## Caenorhabditis elegans sym-1, SYM-1 protein [G5EFP4]

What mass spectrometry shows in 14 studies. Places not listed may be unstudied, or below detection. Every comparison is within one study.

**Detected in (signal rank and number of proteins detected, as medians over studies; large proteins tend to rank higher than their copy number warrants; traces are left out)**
• larva — #440 of 3300 (1 study)
• embryo — #570 of 1900 (1 study)
• L4 larva — #820 of 1700 (1 study)
• young adult — #1900 of 5200 (2 studies, 1700 to 2000)
• whole organism — #2200 of 5200 (2 studies, 1800 to 2600)
• whole animal — #2500 of 5200 (2 studies, 2400 to 2700)
• dauer larva — #2100 of 3100 (1 study)
• whole body — #2200 of 3300 (2 studies, 1300 to 3200)

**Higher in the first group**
• whole daf-2(e1370) mutant Caenorhabditis elegans larvae | L3 larvae (exiting dauer) vs dauer larvae | 37-fold (n=3)
• insoluble protein aggregates from Caenorhabditis elegans | day 6 vs day 0, wild type | 21-fold (n=3)
• whole Caenorhabditis elegans worms | ufd-3 mutant vs wild type | 1.5-fold (n=3)
• whole adult C. elegans worms | daf-2(e1370) vs wild type, both at day 15 of adulthood | 3.4-fold (n=4)
• whole wild-type Caenorhabditis elegans worms grown on E. coli | metformin (100 mM) vs untreated, in wild-type worms | 2.1-fold (n=3)

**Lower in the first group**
• whole L1 larvae of Caenorhabditis elegans (wild type N2) | UV-B (60 mJ/cm2, 6 h) vs mock treatment | 400-fold (n=5)
• whole L1 larvae of Caenorhabditis elegans lin-52(n771) mutants | UV-B (60 mJ/cm2, 6 h) vs mock treatment | 520-fold (n=5)
• whole 4-day-old adult Caenorhabditis elegans EG1285 unc-47p::GFP GABAergic reporter worms | 200 µg/mL silica nanoparticles vs water mock control | 2.5-fold (n=6)
• 1-day-old adult Caenorhabditis elegans wild-type worms | cisplatin (300 ug/ml, 6 h) vs untreated | 5.4-fold (n=4)
• 1-day-old adult Caenorhabditis elegans sek-1 mutant worms | cisplatin (300 ug/ml, 6 h) vs untreated, in sek-1 mutants | 1.3-fold (n=4)